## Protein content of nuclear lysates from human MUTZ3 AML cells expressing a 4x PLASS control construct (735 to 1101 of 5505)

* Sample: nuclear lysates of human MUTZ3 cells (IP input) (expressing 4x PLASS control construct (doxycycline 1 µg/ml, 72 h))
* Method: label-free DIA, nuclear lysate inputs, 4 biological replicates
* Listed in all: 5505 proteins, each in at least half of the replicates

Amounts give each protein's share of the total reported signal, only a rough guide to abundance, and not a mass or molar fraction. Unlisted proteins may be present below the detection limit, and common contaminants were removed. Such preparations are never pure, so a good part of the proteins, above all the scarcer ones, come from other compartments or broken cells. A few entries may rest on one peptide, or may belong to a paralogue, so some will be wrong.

| gene name | abundance (%) | seen in |
| --- | --- | --- |
| RAB14 | 0.02 | 4/4 |
| HNRNPH2 | 0.02 | 4/4 |
| ABI1 | 0.019 | 4/4 |
| LONP1 | 0.019 | 4/4 |
| VPS25 | 0.019 | 4/4 |
| MDC1 | 0.019 | 4/4 |
| NMI | 0.019 | 4/4 |
| SATB2 | 0.019 | 4/4 |
| HSD17B11 | 0.019 | 4/4 |
| MACROD1 | 0.019 | 4/4 |
| PLEK | 0.019 | 4/4 |
| CUL1 | 0.019 | 4/4 |
| CTR9 | 0.019 | 4/4 |
| SERPINH1 | 0.019 | 4/4 |
| SCCPDH | 0.019 | 4/4 |
| HNRNPLL | 0.019 | 4/4 |
| CD74 | 0.019 | 4/4 |
| LYN | 0.019 | 4/4 |
| GNAI3 | 0.019 | 4/4 |
| COX7A2 | 0.019 | 4/4 |
| YARS2 | 0.019 | 4/4 |
| PGAM5 | 0.019 | 4/4 |
| TOE1 | 0.019 | 4/4 |
| VAPA | 0.019 | 4/4 |
| EIF1AY/EIF1AX | 0.019 | 4/4 |
| RPL15 | 0.019 | 4/4 |
| RPS7 | 0.019 | 4/4 |
| ACAP1 | 0.019 | 4/4 |
| YWHAZ | 0.019 | 4/4 |
| LIMD2 | 0.019 | 4/4 |
| ARID1A | 0.019 | 4/4 |
| PHF10 | 0.019 | 4/4 |
| GRB2 | 0.019 | 4/4 |
| GTF3C5 | 0.019 | 4/4 |
| RPS24 | 0.019 | 4/4 |
| ZMYND8 | 0.019 | 4/4 |
| PDLIM7 | 0.018 | 4/4 |
| PDIA6 | 0.018 | 4/4 |
| UBTF | 0.018 | 4/4 |
| BRD2 | 0.018 | 4/4 |
| ACTN4 | 0.018 | 4/4 |
| RCOR3 | 0.018 | 4/4 |
| EIF4B | 0.018 | 4/4 |
| FLI1 | 0.018 | 4/4 |
| RUNX3 | 0.018 | 4/4 |
| EXOSC3 | 0.018 | 4/4 |
| RAB35 | 0.018 | 4/4 |
| HSP90B1 | 0.018 | 4/4 |
| LSM5 | 0.018 | 4/4 |
| UBE2M | 0.018 | 4/4 |
| HMGA1 | 0.018 | 4/4 |
| DYNC1I2 | 0.018 | 4/4 |
| PNPT1 | 0.018 | 4/4 |
| DDX50 | 0.018 | 4/4 |
| RBM27 | 0.018 | 4/4 |
| TMED10 | 0.018 | 4/4 |
| PPIL2 | 0.018 | 4/4 |
| KRAS | 0.018 | 4/4 |
| MCM7 | 0.018 | 4/4 |
| PDIA5 | 0.018 | 4/4 |
| ORC5 | 0.018 | 4/4 |
| ALDH18A1 | 0.018 | 4/4 |
| SLC25A11 | 0.018 | 4/4 |
| SPN | 0.018 | 4/4 |
| HMGN1 | 0.018 | 4/4 |
| ARHGAP9 | 0.018 | 4/4 |
| RPL21 | 0.018 | 4/4 |
| DDX52 | 0.018 | 4/4 |
| RBPJ | 0.018 | 4/4 |
| RPL5 | 0.018 | 4/4 |
| C2orf49 | 0.018 | 4/4 |
| VPS36 | 0.017 | 4/4 |
| MCM5 | 0.017 | 4/4 |
| PCNA | 0.017 | 4/4 |
| RPRD1B | 0.017 | 4/4 |
| CORO1C | 0.017 | 4/4 |
| SSR4 | 0.017 | 4/4 |
| EEF1G | 0.017 | 4/4 |
| GNPNAT1 | 0.017 | 4/4 |
| MSH6 | 0.017 | 4/4 |
| LDHA | 0.017 | 4/4 |
| RXRA | 0.017 | 4/4 |
| BTF3L4 | 0.017 | 4/4 |
| DNAJB1 | 0.017 | 4/4 |
| GNB1 | 0.017 | 4/4 |
| BUD31 | 0.017 | 4/4 |
| ZC3H11A | 0.017 | 4/4 |
| AP2B1 | 0.017 | 4/4 |
| MPG | 0.017 | 4/4 |
| OAS1 | 0.017 | 4/4 |
| GTF3C3 | 0.017 | 4/4 |
| PRCP | 0.017 | 4/4 |
| SMNDC1 | 0.017 | 4/4 |
| HLA-DPB1 | 0.017 | 4/4 |
| RAD23B | 0.017 | 4/4 |
| KPNA3 | 0.017 | 4/4 |
| CMTR1 | 0.017 | 4/4 |
| CHAMP1 | 0.017 | 4/4 |
| DOCK5 | 0.017 | 4/4 |
| RRM1 | 0.016 | 4/4 |
| INTS4 | 0.016 | 4/4 |
| YWHAB | 0.016 | 4/4 |
| SFXN1 | 0.016 | 4/4 |
| SND1 | 0.016 | 4/4 |
| TMX1 | 0.016 | 4/4 |
| DDX49 | 0.016 | 4/4 |
| CREBBP | 0.016 | 4/4 |
| PPIL4 | 0.016 | 4/4 |
| DYNC1LI1 | 0.016 | 4/4 |
| ORC2 | 0.016 | 4/4 |
| BAX | 0.016 | 4/4 |
| MED24 | 0.016 | 4/4 |
| MSH2 | 0.016 | 4/4 |
| HCK | 0.016 | 4/4 |
| DNAJC9 | 0.016 | 4/4 |
| TGFB1 | 0.016 | 4/4 |
| KRR1 | 0.016 | 4/4 |
| AP2A1 | 0.016 | 4/4 |
| ACOX1 | 0.016 | 4/4 |
| MANF | 0.016 | 4/4 |
| ETF1 | 0.016 | 4/4 |
| ARHGAP15 | 0.016 | 4/4 |
| LSP1 | 0.016 | 4/4 |
| RPL30 | 0.016 | 4/4 |
| TBL3 | 0.016 | 4/4 |
| PPP3CA | 0.016 | 4/4 |
| MTDH | 0.016 | 4/4 |
| APOO | 0.016 | 4/4 |
| HLA-A | 0.016 | 4/4 |
| RRP12 | 0.016 | 4/4 |
| BRD8 | 0.016 | 4/4 |
| SAP18 | 0.016 | 4/4 |
| BSG | 0.016 | 4/4 |
| IST1 | 0.016 | 4/4 |
| VEZF1 | 0.016 | 4/4 |
| WIPF1 | 0.016 | 4/4 |
| GPKOW | 0.016 | 4/4 |
| MATK | 0.016 | 4/4 |
| VPS35 | 0.016 | 4/4 |
| SKIC8 | 0.016 | 4/4 |
| CHID1 | 0.016 | 4/4 |
| ISOC1 | 0.016 | 4/4 |
| MTFP1 | 0.016 | 4/4 |
| HNRNPAB | 0.016 | 4/4 |
| ADD3 | 0.016 | 4/4 |
| CGNL1 | 0.016 | 4/4 |
| IFI35 | 0.016 | 4/4 |
| NUP210 | 0.015 | 4/4 |
| POLR2H | 0.015 | 4/4 |
| NDUFV2 | 0.015 | 4/4 |
| SFXN3 | 0.015 | 4/4 |
| CCNK | 0.015 | 4/4 |
| CCDC134 | 0.015 | 4/4 |
| BIN1 | 0.015 | 4/4 |
| HSPD1 | 0.015 | 4/4 |
| ABHD10 | 0.015 | 4/4 |
| RBM15 | 0.015 | 4/4 |
| FECH | 0.015 | 4/4 |
| INTS3 | 0.015 | 4/4 |
| DCUN1D1 | 0.015 | 4/4 |
| PML | 0.015 | 4/4 |
| EXOC7 | 0.015 | 4/4 |
| CTCF | 0.015 | 4/4 |
| TUFM | 0.015 | 4/4 |
| ZRANB2 | 0.015 | 4/4 |
| PNKP | 0.015 | 4/4 |
| CCAR2 | 0.015 | 4/4 |
| NELFA | 0.015 | 4/4 |
| MED23 | 0.015 | 4/4 |
| POLR1G | 0.015 | 4/4 |
| PAXX | 0.015 | 4/4 |
| HTATSF1 | 0.015 | 4/4 |
| CORO1B | 0.015 | 4/4 |
| MORC3 | 0.015 | 4/4 |
| STRBP | 0.015 | 4/4 |
| NDUFB3 | 0.015 | 4/4 |
| EP300 | 0.015 | 4/4 |
| MRPL22 | 0.015 | 4/4 |
| CYB5B | 0.015 | 4/4 |
| NDUFS2 | 0.015 | 4/4 |
| ADD1 | 0.015 | 4/4 |
| NDUFB5 | 0.015 | 4/4 |
| PARVB | 0.015 | 4/4 |
| NFYC | 0.015 | 4/4 |
| SUPT5H | 0.015 | 4/4 |
| DUT | 0.015 | 4/4 |
| AGPS | 0.015 | 4/4 |
| SON | 0.015 | 4/4 |
| EXOSC4 | 0.015 | 4/4 |
| SRPRB | 0.015 | 4/4 |
| ABI3 | 0.015 | 4/4 |
| MRTO4 | 0.015 | 4/4 |
| MLKL | 0.014 | 4/4 |
| SEPTIN3 | 0.014 | 4/4 |
| HLA-B | 0.014 | 4/4 |
| INTS14 | 0.014 | 4/4 |
| MORF4L2 | 0.014 | 4/4 |
| HADHA | 0.014 | 4/4 |
| NIPBL | 0.014 | 4/4 |
| SPAST | 0.014 | 4/4 |
| GPD2 | 0.014 | 4/4 |
| MRM3 | 0.014 | 4/4 |
| P2RY6 | 0.014 | 2/4 |
| NDUFA10 | 0.014 | 4/4 |
| NCBP3 | 0.014 | 4/4 |
| NCOA5 | 0.014 | 4/4 |
| PPIP5K2 | 0.014 | 4/4 |
| RFX5 | 0.014 | 4/4 |
| UHRF1 | 0.014 | 4/4 |
| CDK7 | 0.014 | 4/4 |
| SYK | 0.014 | 4/4 |
| RPS21 | 0.014 | 4/4 |
| METAP2 | 0.014 | 4/4 |
| INTS5 | 0.014 | 4/4 |
| SAFB | 0.014 | 4/4 |
| RRP1 | 0.014 | 4/4 |
| NUDT16L1 | 0.014 | 4/4 |
| DLD | 0.014 | 4/4 |
| RHOA | 0.014 | 4/4 |
| ACADVL | 0.014 | 4/4 |
| NDUFA2 | 0.014 | 4/4 |
| ARL6IP6 | 0.014 | 4/4 |
| TOR1AIP1 | 0.014 | 4/4 |
| CABIN1 | 0.014 | 4/4 |
| TUBB4B | 0.014 | 4/4 |
| ECPAS | 0.014 | 4/4 |
| NOL9 | 0.014 | 4/4 |
| SETD3 | 0.014 | 4/4 |
| BAZ1A | 0.014 | 4/4 |
| UBE2V2 | 0.014 | 4/4 |
| S100A11 | 0.014 | 4/4 |
| EIF5 | 0.014 | 4/4 |
| GATAD2B | 0.014 | 4/4 |
| HARS1 | 0.014 | 4/4 |
| MRPS22 | 0.014 | 4/4 |
| H2AC21 | 0.014 | 4/4 |
| RAB21 | 0.014 | 4/4 |
| CD44 | 0.014 | 4/4 |
| INTS10 | 0.014 | 4/4 |
| MTHFD2 | 0.014 | 4/4 |
| ELOC | 0.014 | 4/4 |
| FUCA1 | 0.014 | 4/4 |
| DCUN1D5 | 0.014 | 4/4 |
| ITGB2 | 0.014 | 4/4 |
| HMGB1 | 0.014 | 4/4 |
| DNAJC17 | 0.014 | 4/4 |
| CAPZA2 | 0.014 | 4/4 |
| SORBS3 | 0.014 | 4/4 |
| DNAJB11 | 0.014 | 4/4 |
| RNMT | 0.014 | 4/4 |
| TMED9 | 0.014 | 4/4 |
| APOBEC3C | 0.014 | 4/4 |
| SUDS3 | 0.014 | 4/4 |
| ARFGAP2 | 0.014 | 4/4 |
| UQCR10 | 0.014 | 4/4 |
| FUNDC2 | 0.013 | 4/4 |
| USP7 | 0.013 | 4/4 |
| NDUFA11 | 0.013 | 4/4 |
| ALKBH5 | 0.013 | 4/4 |
| POLR2C | 0.013 | 4/4 |
| TRIM25 | 0.013 | 4/4 |
| INTS6 | 0.013 | 4/4 |
| EXOSC5 | 0.013 | 4/4 |
| GSTP1 | 0.013 | 4/4 |
| PIP4K2A | 0.013 | 4/4 |
| DECR2 | 0.013 | 4/4 |
| SETD1A | 0.013 | 4/4 |
| EXOSC9 | 0.013 | 4/4 |
| MEF2C | 0.013 | 4/4 |
| MORC2 | 0.013 | 4/4 |
| MSN | 0.013 | 4/4 |
| AIFM1 | 0.013 | 4/4 |
| NEK7 | 0.013 | 4/4 |
| KRI1 | 0.013 | 4/4 |
| TMEM109 | 0.013 | 4/4 |
| TMEM38B | 0.013 | 4/4 |
| PBX2 | 0.013 | 4/4 |
| CORO7 | 0.013 | 4/4 |
| TFCP2 | 0.013 | 4/4 |
| DPYSL2 | 0.013 | 4/4 |
| RP2 | 0.013 | 4/4 |
| RXRB | 0.013 | 4/4 |
| CCT3 | 0.013 | 4/4 |
| ARL6IP4 | 0.013 | 4/4 |
| RPP30 | 0.013 | 4/4 |
| TTN | 0.013 | 4/4 |
| RPL18A | 0.013 | 4/4 |
| GABPA | 0.013 | 4/4 |
| PDHA1 | 0.013 | 4/4 |
| PPWD1 | 0.013 | 4/4 |
| CCT2 | 0.013 | 4/4 |
| CDC16 | 0.013 | 4/4 |
| NR2C2 | 0.013 | 4/4 |
| PICALM | 0.013 | 4/4 |
| ELOB | 0.013 | 4/4 |
| EEF1B2 | 0.013 | 4/4 |
| INTS8 | 0.013 | 4/4 |
| CACYBP | 0.013 | 4/4 |
| PNISR | 0.013 | 4/4 |
| PDHB | 0.013 | 4/4 |
| SMAD4 | 0.013 | 4/4 |
| AP2A2 | 0.013 | 4/4 |
| RAP2C | 0.013 | 4/4 |
| CAPG | 0.013 | 4/4 |
| RRP9 | 0.013 | 4/4 |
| SMARCC2 | 0.013 | 4/4 |
| SLIRP | 0.013 | 4/4 |
| PPP6R1 | 0.013 | 4/4 |
| MOB2 | 0.013 | 4/4 |
| NDUFA7 | 0.013 | 4/4 |
| SUPT4H1 | 0.013 | 4/4 |
| RPN2 | 0.013 | 4/4 |
| CBX5 | 0.012 | 4/4 |
| CLPB | 0.012 | 4/4 |
| HSD17B12 | 0.012 | 4/4 |
| COPA | 0.012 | 4/4 |
| TAF5 | 0.012 | 4/4 |
| IRF2BP2 | 0.012 | 4/4 |
| RBM17 | 0.012 | 4/4 |
| CTNND1 | 0.012 | 4/4 |
| MED14 | 0.012 | 4/4 |
| RPA1 | 0.012 | 4/4 |
| CSRP2 | 0.012 | 4/4 |
| TAF9 | 0.012 | 4/4 |
| SAP130 | 0.012 | 4/4 |
| EFNB1 | 0.012 | 4/4 |
| FOXP1 | 0.012 | 4/4 |
| SNF8 | 0.012 | 4/4 |
| ESYT1 | 0.012 | 4/4 |
| AQR | 0.012 | 4/4 |
| UBE2A | 0.012 | 4/4 |
| EPB41 | 0.012 | 4/4 |
| PRP4K | 0.012 | 4/4 |
| NEDD8 | 0.012 | 4/4 |
| IKZF1 | 0.012 | 4/4 |
| NDUFAF4 | 0.012 | 4/4 |
| LDB1 | 0.012 | 4/4 |
| DRG1 | 0.012 | 4/4 |
| ATAD3B | 0.012 | 4/4 |
| INTS7 | 0.012 | 4/4 |
| EBNA1BP2 | 0.012 | 4/4 |
| ENY2 | 0.012 | 4/4 |
| RBX1 | 0.012 | 4/4 |
| YY1 | 0.012 | 4/4 |
| CHMP1B | 0.012 | 4/4 |
| MCM4 | 0.012 | 4/4 |
| SRSF4 | 0.012 | 4/4 |
| CAT | 0.012 | 4/4 |
| DTX3L | 0.012 | 4/4 |
| RPS17 | 0.012 | 4/4 |
| PEBP1 | 0.012 | 4/4 |
| CYFIP1 | 0.012 | 4/4 |
| XRN2 | 0.012 | 4/4 |
| RBPMS | 0.012 | 4/4 |
| FNBP4 | 0.012 | 4/4 |
| ECH1 | 0.012 | 4/4 |
| RAC2 | 0.012 | 4/4 |
| CPNE8 | 0.012 | 4/4 |
| PDCD11 | 0.012 | 4/4 |
| CUSTOS | 0.012 | 4/4 |
| PIGO | 0.012 | 4/4 |
| PRDX5 | 0.012 | 4/4 |
| YWHAH | 0.012 | 4/4 |
| RPLP2 | 0.012 | 4/4 |
| MICOS13 | 0.012 | 4/4 |
| MAD1L1 | 0.012 | 4/4 |
| PELP1 | 0.012 | 4/4 |